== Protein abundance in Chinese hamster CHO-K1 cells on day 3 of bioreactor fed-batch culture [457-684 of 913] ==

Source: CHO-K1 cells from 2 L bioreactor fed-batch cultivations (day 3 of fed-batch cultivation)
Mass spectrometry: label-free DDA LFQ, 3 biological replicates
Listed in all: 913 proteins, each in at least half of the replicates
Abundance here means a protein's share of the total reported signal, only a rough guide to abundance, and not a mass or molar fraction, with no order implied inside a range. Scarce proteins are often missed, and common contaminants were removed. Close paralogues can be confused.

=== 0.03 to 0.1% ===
Bag6, Large proline-rich protein BAG6 isoform 1
Csde1, Cold shock domain-containing protein E1-like protein
ctsz, Cathepsin Z
Ddx21, Nucleolar RNA helicase 2
Fkbp10, Peptidylprolyl isomerase
G3bp2, Ras GTPase-activating protein-binding protein 2
H671_1g2646, Procollagen galactosyltransferase 1
H671_1g2859, Glutathione S-transferase
H671_2g6290, Aflatoxin B1 aldehyde reductase member 2
H671_2g7066, Glyceraldehyde-3-phosphate dehydrogenase
H671_xg20250, Putative HIV Tat-specific factor 1 like protein
I79_001389, Condensin complex subunit 1
I79_001391, Glyceraldehyde-3-phosphate dehydrogenase
I79_002967, Putative E3 ubiquitin-protein ligase HECTD3
I79_003765, Protein disulfide-isomerase A3
I79_004693, tRNA (adenine(58)-N(1))-methyltransferase catalytic subunit TRMT61A
I79_006176, Calpastatin
I79_012300, Acyl-coenzyme A thioesterase 2, mitochondrial
I79_016687, NAD(P)H dehydrogenase [quinone] 1
Idh1, Isocitrate dehydrogenase
Nol3, Nucleolar protein 3
Pfdn5, Prefoldin subunit 5
Qdpr, Dihydropteridine reductase
S100a10, Protein S100-A10
SRI, Sorcin
SUCLG2, Succinate--CoA ligase
Trmt112, TRM112-like protein
Tst, Sulfurtransferase

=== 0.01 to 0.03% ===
Acin1, Apoptotic chromatin condensation inducer in the nucleus
Acp1, Low molecular weight phosphotyrosine protein phosphatase
Actg2, STAM-binding protein-like isoform 2
Add1, Alpha-adducin
Apex1, DNA-(apurinic or apyrimidinic site) lyase
Arpc2, Arp2/3 complex 34 kDa subunit
Arpp19, cAMP-regulated phosphoprotein 19
Atxn2l, Ataxin-2-like protein
Calu, Calumenin
Ccdc58, Coiled-coil domain-containing protein 58
Crk, Proto-oncogene C-crk
Csnk2a2, Casein kinase II subunit alpha
Ctnnd1, Catenin delta-1
Cul5, Cullin-5
Dhfr, Dihydrofolate reductase
Dpy30, Protein dpy-30-like
Eef2k, Elongation factor 2 kinase
Eif2s2, Eukaryotic translation initiation factor 2 subunit 2
Eif5b, Eukaryotic translation initiation factor 5B
Elp4, Elongator complex protein 4
Farsb, Phenylalanyl-tRNA synthetase beta chain
Fubp1, Far upstream element-binding protein 1
Fus, RNA-binding protein FUS-like protein
Gps1, COP9 signalosome complex subunit 1
Grsf1, G-rich sequence factor 1-like protein
Gsn, Gelsolin
H671_1g1210, Adenosylhomocysteinase
H671_1g1368, Ubiquitin carboxyl-terminal hydrolase 15-like protein
H671_1g2072, Pyridoxal-dependent decarboxylase domain-containing protein 1
H671_1g2857, Glutathione S-transferase Mu 1-like protein
H671_1g3061, BolA-like protein 1
H671_1g3742, Cornifin-A-like protein
H671_20982, 40S ribosomal protein S9-like protein
H671_21466, Echinoderm microtubule-associated protein-like 1-like protein
H671_2g6461, SH3 domain-binding glutamic acid-rich-like protein
H671_3g10221, Elongation factor Tu
H671_3g9974, Deoxyhypusine synthase
H671_4g11990, Squamous cell carcinoma antigen recognized by T-cell 3
H671_4g12986, Putative ATP-dependent RNA helicase DDX6
H671_4g13390, Translational activator GCN1-like protein
H671_5g15004, Calpain-2 catalytic subunit
H671_5g15172, Perilipin
H671_7g18355, Tether containing UBX domain for GLUT4-like isoform 1
H671_xg19914, Rho guanine nucleotide exchange factor 6-like protein
H671_xg20086, Protein FAM49A-like protein
H671_xg20760, Rab GDP dissociation inhibitor
Hgs, Hepatocyte growth factor-regulated tyrosine kinase substrate
Hist2h2ac, Histone H3
Hn1l, Hematological and neurological expressed 1-like protein
Hnrnpdl, Heterogeneous nuclear ribonucleoprotein D-like
Hnrnpll, Uncharacterized protein
I79_000157, E3 ubiquitin-protein ligase NEDD4
I79_000908, Phosphoacetylglucosamine mutase
I79_001156, Monofunctional C1-tetrahydrofolate synthase, mitochondrial
I79_001266, Cytoplasmic dynein 1 intermediate chain 2
I79_001362, Putative fructose-2,6-bisphosphatase TIGAR
I79_001402, COP9 signalosome complex subunit 7a
I79_001422, Protein C10
I79_001697, Proteasome assembly chaperone 3
I79_001722, Serine hydroxymethyltransferase
I79_002244, Nucleoprotein TPR
I79_002581, Translation initiation factor eIF-2B subunit delta
I79_003155, Coatomer subunit gamma
I79_003354, DNA helicase
I79_003524, Autophagy-related protein 3
I79_003540, N-acetyltransferase NAT13
I79_003570, Isocitrate dehydrogenase
I79_003606, Alpha-mannosidase
I79_004148, Peflin
I79_004301, 26S proteasome non-ATPase regulatory subunit 9
I79_004587, Protein prune-like
I79_004785, Septin-9
I79_004830, Importin-9
I79_005311, Protein phosphatase 1 regulatory subunit 7
I79_005460, Copper transport protein ATOX1
I79_005480, U2 small nuclear ribonucleoprotein A
I79_005487, Exosome complex exonuclease RRP44
I79_005750, Mitochondrial import inner membrane translocase subunit Tim8 A
I79_006182, Glutaredoxin-1
I79_006477, Peroxisomal biogenesis factor 19
I79_006652, Acylamino-acid-releasing enzyme
I79_006726, Protein quaking
I79_007115, Elongator complex protein 2
I79_007487, Charged multivesicular body protein 4b
I79_007657, Heme-binding protein 1
I79_008180, UPF0556 protein C19orf10-like
I79_008229, Cdc42-interacting protein 4
I79_008317, ATP-dependent RNA helicase DDX42
I79_008479, Eukaryotic translation elongation factor 1 epsilon-1
I79_008547, Proteasome activator complex subunit 2
I79_009307, Putative hydroxypyruvate isomerase
I79_009498, Protein phosphatase 1F
I79_009555, Glutamine synthetase
I79_009597, Apolipoprotein A-I-binding protein
I79_009858, Laminin subunit alpha-5
I79_010005, Peptidyl-prolyl cis-trans isomerase
I79_010043, Leucyl-tRNA synthetase, cytoplasmic
I79_010217, Protein FAM98B
I79_010472, Nuclear pore complex protein Nup93
I79_010528, Activated RNA polymerase II transcriptional coactivator p15
I79_010649, E3 SUMO-protein ligase RanBP2
I79_010783, Transcription elongation factor SPT5
I79_010838, Ribose-5-phosphate isomerase
I79_010872, Haloacid dehalogenase-like hydrolase domain-containing protein 1A
I79_011398, 60 kDa heat shock protein, mitochondrial
I79_011418, Zyxin
I79_011669, Mitochondrial import receptor subunit TOM34
I79_011700, ATP-citrate synthase
I79_012003, Omega-amidase NIT2
I79_012213, Polyadenylate-binding protein 4
I79_012984, V-type proton ATPase subunit E 1
I79_013167, Guanine nucleotide-binding protein-like 1
I79_013464, 182 kDa tankyrase-1-binding protein
I79_013899, mRNA cap guanine-N7 methyltransferase
I79_014611, Caspase-8
I79_014624, Aldehyde oxidase
I79_014826, UPF0160 protein MYG1, mitochondrial
I79_014871, H/ACA ribonucleoprotein complex subunit 4
I79_014957, Matrin-3
I79_015192, Methionyl-tRNA synthetase, cytoplasmic
I79_015748, NFU1 iron-sulfur cluster scaffold-like, mitochondrial
I79_015932, Glutathione S-transferase theta-2
I79_016100, DnaJ-like subfamily B member 11
I79_016323, Twisted gastrulation protein-like 1
I79_016939, Non-muscle caldesmon
I79_017328, Purine nucleoside phosphorylase
I79_017410, Sulfated glycoprotein 1
I79_017439, Triosephosphate isomerase
I79_017646, Ribonucleoside-diphosphate reductase subunit M2
I79_017801, DNA-directed RNA polymerases I, II, and III subunit RPABC3
I79_018128, Calponin
I79_018162, AH receptor-interacting protein
I79_018369, Major vault protein
I79_018423, Craniofacial development protein 1
I79_019136, Elongator complex protein 3
I79_019322, 40S ribosomal protein S12
I79_019425, Apoptosis-associated speck-like protein containing a CARD
I79_019712, Ubiquitin-associated protein 2
I79_019890, Sorting nexin-6
I79_020069, Epididymal secretory protein E1
I79_020190, General vesicular transport factor p115
I79_020387, Spectrin alpha chain, brain
I79_021281, von Willebrand factor A domain-containing protein 5A
I79_021290, Septin-11
I79_021377, Ataxin-10
I79_022367, Nucleobindin-2
I79_022430, Transcription elongation factor B polypeptide 2
I79_022469, Phosphoglucomutase-2
I79_022696, HD domain-containing protein 3
I79_022697, Protein unc-45-like A
I79_022778, Glutamate--cysteine ligase regulatory subunit
I79_022891, Transcription elongation factor spt6
I79_023198, 14 kDa phosphohistidine phosphatase
I79_023361, Sulfurtransferase
I79_023538, Bifunctional ATP-dependent dihydroxyacetone kinase/FAD-AMP lyase (Cyclizing)
I79_023761, Nucleosome assembly protein 1-like 4
I79_023832, Leucine-rich repeat flightless-interacting protein 1
I79_024146, Cytosolic acyl coenzyme A thioester hydrolase
I79_024625, Caspase-7
I79_024743, 26S proteasome non-ATPase regulatory subunit 1
I79_024795, Centromere/kinetochore protein zw10-like
I79_024883, Calpain-1 catalytic subunit
I79_025322, Rho GTPase-activating protein 18
I79_025790, Replication protein A 70 kDa DNA-binding subunit
Igf2bp2, Insulin-like growth factor 2 mRNA-binding protein 2
Klc2, Kinesin light chain 2
Lima1, LIM domain and actin-binding protein 1
Lrpap1, Alpha-2-macroglobulin receptor-associated protein
Lyar, Cell growth-regulating nucleolar protein
Magohb, Protein mago nashi-like
Mat2a, S-adenosylmethionine synthase
Nckap1, Nck-associated protein 1
Nt5c2, Cytosolic purine 5-nucleotidase
Nudcd2, NudC domain-containing protein 2
Ogdh, 2-oxoglutarate dehydrogenase
Oxct1, Succinyl-CoA:3-ketoacid-coenzyme A transferase
P3h1, Prolyl 3-hydroxylase 1
Pdcd5, Tudor domain-containing protein 12
Pea15a, Astrocytic phosphoprotein PEA-15
Pfkm, ATP-dependent 6-phosphofructokinase
Picalm, Phosphatidylinositol-binding clathrin assembly protein
Psat1, Phosphoserine aminotransferase
Psma4, Proteasome subunit alpha type
Psmb3, Proteasome subunit beta type
Psmd11, 26S proteasome non-ATPase regulatory subunit 11
Ranbp1, Ran-specific GTPase-activating protein
Sec23ip, SEC23-interacting protein
Sec24c, Protein transport protein Sec24C
Sf3b5, Splicing factor 3B subunit 5
Skiv2l2, Superkiller viralicidic activity 2-like 2
Snx1, Sorting nexin-1
Stat1, Signal transducer and activator of transcription
Tom1, Target of Myb protein 1
Trub1, Putative tRNA pseudouridine synthase 1
Uba3, NEDD8-activating enzyme E1 catalytic subunit
Uba6, Ubiquitin-like modifier-activating enzyme 1-like protein
Ubash3b, Ubiquitin-associated and SH3 domain-containing protein B
Ugp2, UTP--glucose-1-phosphate uridylyltransferase
Usp7, Ubiquitin carboxyl-terminal hydrolase 7-like protein
Zpr1, Zinc finger protein ZPR1